**Cricetulus griseus I79_011612, Glycylpeptide N-tetradecanoyltransferase 1**

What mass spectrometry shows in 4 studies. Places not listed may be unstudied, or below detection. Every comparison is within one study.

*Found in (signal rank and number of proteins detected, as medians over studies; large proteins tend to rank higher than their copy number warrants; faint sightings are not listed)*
  CHO-K1GS cells | no. 830 of 4700 (1 study)
  CHO-K1 cells | no. 1100 of 4400 (3 studies, 420 to 1400)
  CHO cells | no. 580 of 1100 (1 study)

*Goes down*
  CHO DP-12 cells in fed-batch suspension culture, day 8; concentrated feed (hyperosmolality) vs control medium addition, day 8: 1.9x (n=4)